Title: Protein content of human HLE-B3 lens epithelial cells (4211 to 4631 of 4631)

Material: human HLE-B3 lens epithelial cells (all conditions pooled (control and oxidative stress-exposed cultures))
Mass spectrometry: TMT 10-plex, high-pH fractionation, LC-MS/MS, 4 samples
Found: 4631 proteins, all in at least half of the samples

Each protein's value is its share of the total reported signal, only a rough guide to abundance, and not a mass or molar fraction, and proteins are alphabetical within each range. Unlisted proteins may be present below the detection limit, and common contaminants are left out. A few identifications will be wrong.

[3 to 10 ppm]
gene,accession,description
AACS,Q86V21,Acetoacetyl-CoA synthetase
AARSD1,Q9BTE6,Alanyl-tRNA editing protein Aarsd1
ABAT,P80404,"4-aminobutyrate aminotransferase, mitochondrial"
ABCA3,Q99758,Phospholipid-transporting ATPase ABCA3
ABHD17B,Q5VST6,Alpha/beta hydrolase domain-containing protein 17B
ABRAXAS2,Q15018,BRISC complex subunit Abraxas 2
ACAA1,P09110,"3-ketoacyl-CoA thiolase, peroxisomal"
ACAD11,Q709F0,Acyl-CoA dehydrogenase family member 11
ACADSB,P45954,"Short/branched chain specific acyl-CoA dehydrogenase, mitochondrial"
ACSF3,Q4G176,"Malonate--CoA ligase ACSF3, mitochondrial"
AGPAT3,Q9NRZ7,1-acyl-sn-glycerol-3-phosphate acyltransferase gamma
ALG1,Q9BT22,Chitobiosyldiphosphodolichol beta-mannosyltransferase
AMIGO2,Q86SJ2,Amphoterin-induced protein 2
APAF1,O14727,Apoptotic protease-activating factor 1
APBB2,Q92870,Amyloid beta precursor protein binding family B member 2
ARID4A,P29374,AT-rich interactive domain-containing protein 4A
ATAD5,Q96QE3,ATPase family AAA domain-containing protein 5
ATG101,Q9BSB4,Autophagy-related protein 101
ATG2B,Q96BY7,Autophagy-related protein 2 homolog B
ATG4B,Q9Y4P1,Cysteine protease ATG4B
ATP11A,P98196,Phospholipid-transporting ATPase IH
ATP13A3,Q9H7F0,Polyamine-transporting ATPase 13A3
ATP6AP1,Q15904,V-type proton ATPase subunit S1
ATP9A/ATP9B,O75110,Probable phospholipid-transporting ATPase IIA
ATPAF1,Q5TC12,ATP synthase mitochondrial F1 complex assembly factor 1
B4GALT3,O60512,"Beta-1,4-galactosyltransferase 3"
BICD1,Q96G01,Protein bicaudal D homolog 1
BICRA,Q9NZM4,BRD4-interacting chromatin-remodeling complex-associated protein
BIN3,Q9NQY0,Bridging integrator 3
BTD,P43251,Biotinidase
C2CD5,Q86YS7,C2 domain-containing protein 5
CASP4,P49662,Caspase-4
CDC123,O75794,Translation initiation factor eIF2 assembly protein
CDK19,Q9BWU1,Cyclin-dependent kinase 19
CDYL,Q9Y232,Chromodomain Y-like protein
CEP350,Q5VT06,Centrosome-associated protein 350
CGAS,Q8N884,Cyclic GMP-AMP synthase
CLASRP,Q8N2M8,CLK4-associating serine/arginine rich protein
CLCC1,Q96S66,Chloride channel CLIC-like protein 1
CLK3,P49761,Dual specificity protein kinase CLK3
CLPTM1L,Q96KA5,Lipid scramblase CLPTM1L
CNOT9,Q92600,CCR4-NOT transcription complex subunit 9
COG1,Q8WTW3,Conserved oligomeric Golgi complex subunit 1
COQ6,Q9Y2Z9,"Ubiquinone biosynthesis monooxygenase COQ6, mitochondrial"
CORO2B,Q9UQ03,Coronin-2B
CRELD2,Q6UXH1,Protein disulfide isomerase CRELD2
CSNK1A1,P48729,Casein kinase I isoform alpha
CUL7/CUL9,Q14999,Cullin-7
D2HGDH,Q8N465,"D-2-hydroxyglutarate dehydrogenase, mitochondrial"
DCBLD2,Q96PD2,"Discoidin, CUB and LCCL domain-containing protein 2"
DCP2,Q8IU60,m7GpppN-mRNA hydrolase
DDB2,Q92466,DNA damage-binding protein 2
DDHD2,O94830,Triacylglycerol hydrolase DDHD2
DGKH,Q86XP1,Diacylglycerol kinase eta
DMXL1,Q9Y485,DmX-like protein 1
DNM1,Q05193,Dynamin-1
DPF3/DPF1,Q92784,Zinc finger protein DPF3
DPP8,Q6V1X1,Dipeptidyl peptidase 8
DSCC1,Q9BVC3,Sister chromatid cohesion protein DCC1
ECHDC1,Q9NTX5,Ethylmalonyl-CoA decarboxylase
EGLN1,Q9GZT9,Egl nine homolog 1
EIF2AK3,Q9NZJ5,Eukaryotic translation initiation factor 2-alpha kinase 3
ELMOD2,Q8IZ81,ELMO domain-containing protein 2
ELOC,Q15369,Elongin-C
EOGT,Q5NDL2,EGF domain-specific O-linked N-acetylglucosamine transferase
EPB41L5,Q9HCM4,Band 4.1-like protein 5
ERMP1,Q7Z2K6,Endoplasmic reticulum metallopeptidase 1
FAAH,O00519,Fatty-acid amide hydrolase 1
FADS2,O95864,Acyl-CoA 6-desaturase
FAM83H,Q6ZRV2,Protein FAM83H
FBXL20/FBXL2,Q96IG2,F-box/LRR-repeat protein 20
FBXO38,Q6PIJ6,F-box only protein 38
FCGRT,P55899,IgG receptor FcRn large subunit p51
FDXR,P22570,"NADPH:adrenodoxin oxidoreductase, mitochondrial"
FNTA,P49354,Protein farnesyltransferase/geranylgeranyltransferase type-1 subunit alpha
GADD45GIP1,Q8TAE8,Large ribosomal subunit protein mL64
GDAP2,Q9NXN4,Ganglioside-induced differentiation-associated protein 2
GGCX,P38435,Vitamin K-dependent gamma-carboxylase
GGPS1,O95749,Geranylgeranyl pyrophosphate synthase
GLDC,P23378,"Glycine dehydrogenase (decarboxylating), mitochondrial"
GOSR1,O95249,Golgi SNAP receptor complex member 1
GOSR2,O14653,Golgi SNAP receptor complex member 2
GPAT3,Q53EU6,Glycerol-3-phosphate acyltransferase 3
GPAT4,Q86UL3,Glycerol-3-phosphate acyltransferase 4
GPSM1,Q86YR5,G-protein-signaling modulator 1
GTF2E1,P29083,General transcription factor IIE subunit 1
HEATR1,Q9H583,HEAT repeat-containing protein 1
HECTD1,Q9ULT8,E3 ubiquitin-protein ligase HECTD1
HERC1,Q15751,Probable E3 ubiquitin-protein ligase HERC1
HOMER1,Q86YM7,Homer protein homolog 1
HTATIP2,Q9BUP3,Protein HTATIP2
HTRA2,O43464,"Serine protease HTRA2, mitochondrial"
IFI35,P80217,Interferon-induced 35 kDa protein
ING3,Q9NXR8,Inhibitor of growth protein 3
INO80,Q9ULG1,Chromatin-remodeling ATPase INO80
INO80C,Q6PI98,INO80 complex subunit C
INSR,P06213,Insulin receptor
INTS8,Q75QN2,Integrator complex subunit 8
IP6K1,Q92551,Inositol hexakisphosphate kinase 1
IRF2BP2,Q7Z5L9,Interferon regulatory factor 2-binding protein 2
ITPR2,Q14571,"Inositol 1,4,5-trisphosphate-gated calcium channel ITPR2"
JUND,P17535,Transcription factor JunD
KANSL2,Q9H9L4,KAT8 regulatory NSL complex subunit 2
KAT2B,Q92831,Histone acetyltransferase KAT2B
KDM2B,Q8NHM5,Lysine-specific demethylase 2B
KDM5C/KDM5D,P41229,Lysine-specific demethylase 5C
KIFBP,Q96EK5,KIF-binding protein
KLHDC4,Q8TBB5,Kelch domain-containing protein 4
LMF2,Q9BU23,Lipase maturation factor 2
LPCAT2,Q7L5N7,Lysophosphatidylcholine acyltransferase 2
LRCH3,Q96II8,DISP complex protein LRCH3
LRCH4,O75427,Leucine-rich repeat and calponin homology domain-containing protein 4
MAB21L2/MAB21L1,Q9Y586,Protein mab-21-like 2
MACROD1,Q9BQ69,ADP-ribose glycohydrolase MACROD1
MAN1A1,P33908,"Mannosyl-oligosaccharide 1,2-alpha-mannosidase IA"
MAN2C1,Q9NTJ4,Alpha-mannosidase 2C1
MANBA,O00462,Beta-mannosidase
MEF2A/MEF2C/MEF2D,Q02078,Myocyte-specific enhancer factor 2A
MGRN1,O60291,E3 ubiquitin-protein ligase MGRN1
MNAT1,P51948,CDK-activating kinase assembly factor MAT1
MRPL34,Q9BQ48,Large ribosomal subunit protein bL34m
MRPL46,Q9H2W6,Large ribosomal subunit protein mL46
MRRF,Q96E11,"Ribosome-recycling factor, mitochondrial"
MTCL1,Q9Y4B5,Microtubule cross-linking factor 1
MTX3,Q5HYI7,Metaxin-3
NCAPG2,Q86XI2,Condensin-2 complex subunit G2
NCK1,P16333,SH2/SH3 adapter protein NCK1
NDUFA11,Q86Y39,NADH dehydrogenase [ubiquinone] 1 alpha subcomplex subunit 11
NENF,Q9UMX5,Neudesin
NMNAT1,Q9HAN9,Nicotinamide/nicotinic acid mononucleotide adenylyltransferase 1
NOC2L,Q9Y3T9,Nucleolar complex protein 2 homolog
NR3C1,P04150,Glucocorticoid receptor
NRDE2,Q9H7Z3,Nuclear exosome regulator NRDE2
NTMT1,Q9BV86,N-terminal Xaa-Pro-Lys N-methyltransferase 1
NUB1,Q9Y5A7,NEDD8 ultimate buster 1
NVL,O15381,Nuclear valosin-containing protein-like
OSGEPL1,Q9H4B0,"tRNA N6-adenosine threonylcarbamoyltransferase, mitochondrial"
PAN2,Q504Q3,PAN2-PAN3 deadenylation complex catalytic subunit PAN2
PBX3,P40426,Pre-B-cell leukemia transcription factor 3
PDLIM1,O00151,PDZ and LIM domain protein 1
PEX5,P50542,Peroxisomal targeting signal 1 receptor
PHF21A,Q96BD5,PHD finger protein 21A
PIGU,Q9H490,GPI-anchor transamidase component PIGU
PKP4,Q99569,Plakophilin-4
POLR2M,P0CAP2,DNA-directed RNA polymerase II subunit GRINL1A
POLR3E,Q9NVU0,DNA-directed RNA polymerase III subunit RPC5
POLRMT,O00411,"DNA-directed RNA polymerase, mitochondrial"
PPP1CC,P36873,Serine/threonine-protein phosphatase PP1-gamma catalytic subunit
PPP1R13L,Q8WUF5,RelA-associated inhibitor
PPP1R9B,Q96SB3,Neurabin-2
PPP6R2,O75170,Serine/threonine-protein phosphatase 6 regulatory subunit 2
PRXL2A,Q9BRX8,Peroxiredoxin-like 2A
PTBP2,Q9UKA9,Polypyrimidine tract-binding protein 2
PTX3,P26022,Pentraxin-related protein PTX3
PYCR3,Q53H96,Pyrroline-5-carboxylate reductase 3
RAB11FIP5,Q9BXF6,Rab11 family-interacting protein 5
RAB4B,P61018,Ras-related protein Rab-4B
RALGAPA1,Q6GYQ0,Ral GTPase-activating protein subunit alpha-1
RAPGEF2,Q9Y4G8,Rap guanine nucleotide exchange factor 2
RASA3,Q14644,Ras GTPase-activating protein 3
RCC1L,Q96I51,RCC1-like G exchanging factor-like protein
REEP4,Q9H6H4,Receptor expression-enhancing protein 4
REL,Q04864,Proto-oncogene c-Rel
RETREG2,Q8NC44,Reticulophagy regulator 2
RICTOR,Q6R327,Rapamycin-insensitive companion of mTOR
RIOK2,Q9BVS4,Serine/threonine-protein kinase RIO2
RMI1,Q9H9A7,RecQ-mediated genome instability protein 1
RNF31,Q96EP0,E3 ubiquitin-protein ligase RNF31
RPAP1,Q9BWH6,RNA polymerase II-associated protein 1
RPS6KA4,O75676,Ribosomal protein S6 kinase alpha-4
RSAD2,Q8WXG1,S-adenosylmethionine-dependent nucleotide dehydratase RSAD2
SAMD9,Q5K651,Sterile alpha motif domain-containing protein 9
SCAI,Q8N9R8,Protein SCAI
SCAMP5,Q8TAC9,Secretory carrier-associated membrane protein 5
SCNM1,Q9BWG6,Sodium channel modifier 1
SDSL,Q96GA7,Serine dehydratase-like
SEC11C,Q9BY50,Signal peptidase complex catalytic subunit SEC11C
SELENOF,O60613,Selenoprotein F
SF3B5,Q9BWJ5,Splicing factor 3B subunit 5
SF3B6,Q9Y3B4,Splicing factor 3B subunit 6
SIPA1L1,O43166,Signal-induced proliferation-associated 1-like protein 1
SKA2,Q8WVK7,Spindle and kinetochore-associated protein 2
SLC27A3,Q5K4L6,Long-chain fatty acid transport protein 3
SLC4A2,P04920,Anion exchange protein 2
SLC9A6,Q92581,Sodium/hydrogen exchanger 6
SMS,P52788,Spermine synthase
SNUPN,O95149,Snurportin-1
SPRYD4,Q8WW59,SPRY domain-containing protein 4
SPTB,P11277,"Spectrin beta chain, erythrocytic"
STAT2,P52630,Signal transducer and activator of transcription 2
STK17B,O94768,Serine/threonine-protein kinase 17B
STX16,O14662,Syntaxin-16
SYNJ2,O15056,Synaptojanin-2
SYNRG,Q9UMZ2,Synergin gamma
TAF8,Q7Z7C8,Transcription initiation factor TFIID subunit 8
TANC1,Q9C0D5,Protein TANC1
TBCEL,Q5QJ74,Tubulin-specific chaperone cofactor E-like protein
TBCK,Q8TEA7,TBC domain-containing protein kinase-like protein
TCF25,Q9BQ70,Ribosome quality control complex subunit TCF25
TEFM,Q96QE5,"Transcription elongation factor, mitochondrial"
TIMM17A,Q99595,Mitochondrial import inner membrane translocase subunit Tim17-A
TMED3,Q9Y3Q3,Transmembrane emp24 domain-containing protein 3
TOR1B,O14657,Torsin-1B
TPRKB,Q9Y3C4,EKC/KEOPS complex subunit TPRKB
TRIM26,Q12899,Tripartite motif-containing protein 26
TRIP6,Q15654,Thyroid receptor-interacting protein 6
TRMT1L,Q7Z2T5,tRNA (guanine(27)-N(2))-dimethyltransferase
TSEN54,Q7Z6J9,tRNA-splicing endonuclease subunit Sen54
TTC14,Q96N46,Tetratricopeptide repeat protein 14
TUBA4A,P68366,Tubulin alpha-4A chain
TYMS,P04818,Thymidylate synthase
UBR7,Q8N806,Putative E3 ubiquitin-protein ligase UBR7
UBXN4,Q92575,UBX domain-containing protein 4
UBXN6,Q9BZV1,UBX domain-containing protein 6
UNC119,Q13432,Protein unc-119 homolog A
USP24,Q9UPU5,Ubiquitin carboxyl-terminal hydrolase 24
USP34,Q70CQ2,Ubiquitin carboxyl-terminal hydrolase 34
UVRAG,Q9P2Y5,UV radiation resistance-associated gene protein
VAMP8,Q9BV40,Vesicle-associated membrane protein 8
VLDLR,P98155,Very low-density lipoprotein receptor
VPS51,Q9UID3,Vacuolar protein sorting-associated protein 51 homolog
WDR45,Q9Y484,WD repeat domain phosphoinositide-interacting protein 4
WRAP53,Q9BUR4,Telomerase Cajal body protein 1
YARS2,Q9Y2Z4,"Tyrosine--tRNA ligase, mitochondrial"
ZCCHC17,Q9NP64,Zinc finger CCHC domain-containing protein 17
ZFC3H1,O60293,Zinc finger C3H1 domain-containing protein
ZFX/ZFY,P17010,Zinc finger X-chromosomal protein
ZKSCAN8,Q15776,Zinc finger protein with KRAB and SCAN domains 8
ZNF14/ZNF699,P17017,Zinc finger protein 14
ZNF24,P17028,Zinc finger protein 24
ZNF687,Q8N1G0,Zinc finger protein 687
ZNF787,Q6DD87,Zinc finger protein 787
ZNHIT1,O43257,Zinc finger HIT domain-containing protein 1

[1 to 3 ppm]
symbol,protein id,name
ACTR5,Q9H9F9,Actin-related protein 5
AFTPH,Q6ULP2,Aftiphilin
AK4,P27144,"Adenylate kinase 4, mitochondrial"
AMOTL2,Q9Y2J4,Angiomotin-like protein 2
AP4E1,Q9UPM8,AP-4 complex subunit epsilon-1
ARHGEF17,Q96PE2,Rho guanine nucleotide exchange factor 17
ARMCX3,Q9UH62,Armadillo repeat-containing X-linked protein 3
ASAP2,O43150,"Arf-GAP with SH3 domain, ANK repeat and PH domain-containing protein 2"
ASH1L,Q9NR48,Histone-lysine N-methyltransferase ASH1L
ATF7IP,Q6VMQ6,Activating transcription factor 7-interacting protein 1
ATN1,P54259,Atrophin-1
ATP11C,Q8NB49,Phospholipid-transporting ATPase IG
ATP8A1,Q9Y2Q0,Phospholipid-transporting ATPase IA
ATXN3,P54252,Ataxin-3
BDH1,Q02338,"D-beta-hydroxybutyrate dehydrogenase, mitochondrial"
BLTP1,Q2LD37,Bridge-like lipid transfer protein family member 1
BPHL,Q86WA6,Serine hydrolase BPHL
BRD7,Q9NPI1,Bromodomain-containing protein 7
CAMK4,Q16566,Calcium/calmodulin-dependent protein kinase type IV
CCNYL1,Q8N7R7,Cyclin-Y-like protein 1
CDC7,O00311,Cell division cycle 7-related protein kinase
CELF2,O95319,CUGBP Elav-like family member 2
CENATAC,Q86UT8,Centrosomal AT-AC splicing factor
CHSY1,Q86X52,Chondroitin sulfate synthase 1
CHTF8,P0CG13,Chromosome transmission fidelity protein 8 homolog
CLN8,Q9UBY8,Protein CLN8
CNPY4,Q8N129,Protein canopy homolog 4
COBL,O75128,Protein cordon-bleu
COL11A1,P12107,Collagen alpha-1(XI) chain
CRAT,P43155,Carnitine O-acetyltransferase
DENND11,A4D1U4,DENN domain-containing protein 11
DGUOK,Q16854,"Deoxyguanosine kinase, mitochondrial"
DHX35,Q9H5Z1,Probable ATP-dependent RNA helicase DHX35
DIS3L,Q8TF46,DIS3-like exonuclease 1
DOCK11,Q5JSL3,Dedicator of cytokinesis protein 11
DYNC2H1,Q8NCM8,Cytoplasmic dynein 2 heavy chain 1
DYNLL2,Q96FJ2,"Dynein light chain 2, cytoplasmic"
EFEMP2,O95967,EGF-containing fibulin-like extracellular matrix protein 2
EFR3A,Q14156,Protein EFR3 homolog A
ELP2,Q6IA86,Elongator complex protein 2
EME1,Q96AY2,Structure-specific endonuclease subunit EME1
EPC2,Q52LR7,Enhancer of polycomb homolog 2
FAM120B,Q96EK7,Constitutive coactivator of peroxisome proliferator-activated receptor gamma
FOXP1,Q9H334,Forkhead box protein P1
GIT1,Q9Y2X7,ARF GTPase-activating protein GIT1
GLTP,Q9NZD2,Glycolipid transfer protein
GNE,Q9Y223,Bifunctional UDP-N-acetylglucosamine 2-epimerase/N-acetylmannosamine kinase
GOLGA1,Q92805,Golgin subfamily A member 1
GRAMD4,Q6IC98,GRAM domain-containing protein 4
GTF2H1,P32780,General transcription factor IIH subunit 1
GTPBP2,Q9BX10,GTP-binding protein 2
HSP90B2P,Q58FF3,Putative endoplasmin-like protein
IFIH1,Q9BYX4,Interferon-induced helicase C domain-containing protein 1
IFIT1,P09914,Antiviral innate immune response effector IFIT1
IL1RAP,Q9NPH3,Interleukin-1 receptor accessory protein
ING5,Q8WYH8,Inhibitor of growth protein 5
ISG15,P05161,Ubiquitin-like protein ISG15
ISOC2,Q96AB3,Isochorismatase domain-containing protein 2
ITM2C,Q9NQX7,Integral membrane protein 2C
ITPKA/ITPKB,P23677,Inositol-trisphosphate 3-kinase A
KATNAL1,Q9BW62,Katanin p60 ATPase-containing subunit A-like 1
KDM6A,O15550,Lysine-specific demethylase 6A
LAMTOR1,Q6IAA8,Ragulator complex protein LAMTOR1
LRP6,O75581,Low-density lipoprotein receptor-related protein 6
LRSAM1,Q6UWE0,E3 ubiquitin-protein ligase LRSAM1
MAGI1,Q96QZ7,"Membrane-associated guanylate kinase, WW and PDZ domain-containing protein 1"
MAP3K7,O43318,Mitogen-activated protein kinase kinase kinase 7
MAP4K3,Q8IVH8,Mitogen-activated protein kinase kinase kinase kinase 3
MAZ,P56270,Myc-associated zinc finger protein
MBD4,O95243,Methyl-CpG-binding domain protein 4
MCAT,Q8IVS2,"Malonyl-CoA-acyl carrier protein transacylase, mitochondrial"
MED16,Q9Y2X0,Mediator of RNA polymerase II transcription subunit 16
MLH1,P40692,DNA mismatch repair protein Mlh1
MLST8,Q9BVC4,Target of rapamycin complex subunit LST8
MRPL4,Q9BYD3,Large ribosomal subunit protein uL4m
MTMR10,Q9NXD2,Myotubularin-related protein 10
MVD,P53602,Diphosphomevalonate decarboxylase
MYL1/MYL3,P05976,"Myosin light chain 1/3, skeletal muscle isoform"
NCDN,Q9UBB6,Neurochondrin
NDEL1,Q9GZM8,Nuclear distribution protein nudE-like 1
NGLY1,Q96IV0,Peptide-N(4)-(N-acetyl-beta-glucosaminyl)asparagine amidase
NSD1,Q96L73,"Histone-lysine N-methyltransferase, H3 lysine-36 specific"
NSUN4,Q96CB9,5-cytosine rRNA methyltransferase NSUN4
NUDT12,Q9BQG2,NAD-capped RNA hydrolase NUDT12
PAPOLG,Q9BWT3,Poly(A) polymerase gamma
PDCD5,O14737,Programmed cell death protein 5
PDK1,Q15118,"[Pyruvate dehydrogenase (acetyl-transferring)] kinase isozyme 1, mitochondrial"
PHF8,Q9UPP1,Histone lysine demethylase PHF8
PINX1,Q96BK5,PIN2/TERF1-interacting telomerase inhibitor 1
POFUT2,Q9Y2G5,GDP-fucose protein O-fucosyltransferase 2
POLR3C,Q9BUI4,DNA-directed RNA polymerase III subunit RPC3
PPP1R12C,Q9BZL4,Protein phosphatase 1 regulatory subunit 12C
PRKD2/PRKD3,Q9BZL6,Serine/threonine-protein kinase D2
PYGO2,Q9BRQ0,Pygopus homolog 2
QRSL1,Q9H0R6,"Glutamyl-tRNA(Gln) amidotransferase subunit A, mitochondrial"
RAB27B,O00194,Ras-related protein Rab-27B
RAD17,O75943,Cell cycle checkpoint protein RAD17
RAD54L2,Q9Y4B4,Helicase ARIP4
RALGAPB,Q86X10,Ral GTPase-activating protein subunit beta
RALGPS2,Q86X27,Ras-specific guanine nucleotide-releasing factor RalGPS2
RANBP10,Q6VN20,Ran-binding protein 10
RB1CC1,Q8TDY2,RB1-inducible coiled-coil protein 1
RBM19,Q9Y4C8,Probable RNA-binding protein 19
RELL1,Q8IUW5,RELT-like protein 1
RIOK3,O14730,Serine/threonine-protein kinase RIO3
RNF169,Q8NCN4,E3 ubiquitin-protein ligase RNF169
RPP38,P78345,Ribonuclease P protein subunit p38
RTN4IP1,Q8WWV3,"NAD(P)H oxidoreductase RTN4IP1, mitochondrial"
RUSF1,Q96GQ5,RUS family member 1
SARM1,Q6SZW1,NAD(+) hydrolase SARM1
SCD,O00767,Stearoyl-CoA desaturase
SCFD2,Q8WU76,Sec1 family domain-containing protein 2
SCPEP1,Q9HB40,Retinoid-inducible serine carboxypeptidase
SETD7,Q8WTS6,Histone-lysine N-methyltransferase SETD7
SETX,Q7Z333,Probable helicase senataxin
SKA1,Q96BD8,SKA complex subunit 1
SLC20A1,Q8WUM9,Sodium-dependent phosphate transporter 1
SLC30A9,Q6PML9,"Proton-coupled zinc antiporter SLC30A9, mitochondrial"
SNRNP35,Q16560,U11/U12 small nuclear ribonucleoprotein 35 kDa protein
SORBS3,O60504,Vinexin
SPEN,Q96T58,Msx2-interacting protein
TBL1Y/TBL1X,Q9BQ87,F-box-like/WD repeat-containing protein TBL1Y
TBL3,Q12788,Transducin beta-like protein 3
TCF20,Q9UGU0,Transcription factor 20
TGFB1,P01137,Transforming growth factor beta-1 proprotein
TGS1,Q96RS0,Trimethylguanosine synthase
THADA,Q6YHU6,tRNA (32-2'-O)-methyltransferase regulator THADA
TP53I11,O14683,Tumor protein p53-inducible protein 11
TRAPPC3,O43617,Trafficking protein particle complex subunit 3
TRPS1,Q9UHF7,Zinc finger transcription factor Trps1
TSEN34,Q9BSV6,tRNA-splicing endonuclease subunit Sen34
TSPAN9,O75954,Tetraspanin-9
TTC17,Q96AE7,Tetratricopeptide repeat protein 17
TUT4,Q5TAX3,Terminal uridylyltransferase 4
UFSP2,Q9NUQ7,Ufm1-specific protease 2
UPP1,Q16831,Uridine phosphorylase 1
UTP25,Q68CQ4,U3 small nucleolar RNA-associated protein 25 homolog
UTP3,Q9NQZ2,Something about silencing protein 10
VAMP7,P51809,Vesicle-associated membrane protein 7
VANGL2,Q9ULK5,Vang-like protein 2
WDR45B,Q5MNZ6,WD repeat domain phosphoinositide-interacting protein 3
WDR59,Q6PJI9,GATOR2 complex protein WDR59
ZBTB11,O95625,Zinc finger and BTB domain-containing protein 11
ZNF385A,Q96PM9,Zinc finger protein 385A
ZNF800,Q2TB10,Zinc finger protein 800
ZSWIM8,A7E2V4,Zinc finger SWIM domain-containing protein 8

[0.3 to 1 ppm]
gene,accession,protein name
ADO,Q96SZ5,2-aminoethanethiol dioxygenase
AGRN,O00468,Agrin
ARID5B,Q14865,AT-rich interactive domain-containing protein 5B
BOLA2,Q9H3K6,BolA-like protein 2
BRAT1,Q6PJG6,Integrator complex assembly factor BRAT1
BRK1,Q8WUW1,Protein BRICK1
BRWD1,Q9NSI6,Bromodomain and WD repeat-containing protein 1
CALCOCO1,Q9P1Z2,Calcium-binding and coiled-coil domain-containing protein 1
CDAN1,Q8IWY9,Codanin-1
CEP290,O15078,Centrosomal protein of 290 kDa
CYB5A,P00167,Cytochrome b5
CYTH3/CYTH2,O43739,Cytohesin-3
DAXX,Q9UER7,Death domain-associated protein 6
DCLK1/DCX,O15075,Serine/threonine-protein kinase DCLK1
DOCK3,Q8IZD9,Dedicator of cytokinesis protein 3
EIF6,P56537,Eukaryotic translation initiation factor 6
FAM234B,A2RU67,Protein FAM234B
FAM98A,Q8NCA5,Protein FAM98A
FBXW11/BTRC,Q9UKB1,F-box/WD repeat-containing protein 11
GCFC2,P16383,Intron Large complex component GCFC2
KIF5C,O60282,Kinesin heavy chain isoform 5C
NFAT5,O94916,Nuclear factor of activated T-cells 5
NINJ1,Q92982,Ninjurin-1
NUP210,Q8TEM1,Nuclear pore membrane glycoprotein 210
OGFOD3,Q6PK18,2-oxoglutarate and iron-dependent oxygenase domain-containing protein 3
PPP1R11,O60927,E3 ubiquitin-protein ligase PPP1R11
PRKAR2B,P31323,cAMP-dependent protein kinase type II-beta regulatory subunit
RAB6B,Q9NRW1,Ras-related protein Rab-6B
RBM34,P42696,RNA-binding protein 34
SDC4,P31431,Syndecan-4
SNAPC1,Q16533,snRNA-activating protein complex subunit 1
SP9,P0CG40,Transcription factor Sp9
TANGO6,Q9C0B7,Transport and Golgi organization protein 6 homolog
TERF2IP,Q9NYB0,Telomeric repeat-binding factor 2-interacting protein 1
TRMT2A,Q8IZ69,tRNA (uracil-5-)-methyltransferase homolog A
VPS26C,O14972,Vacuolar protein sorting-associated protein 26C
XPR1,Q9UBH6,Solute carrier family 53 member 1
YPEL5,P62699,Protein yippee-like 5
ZYG11B,Q9C0D3,Protein zyg-11 homolog B

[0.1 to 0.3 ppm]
symbol,accession,name
DCAF5,Q96JK2,DDB1- and CUL4-associated factor 5
RAB3A,P20336,Ras-related protein Rab-3A
TRIM56,Q9BRZ2,E3 ubiquitin-protein ligase TRIM56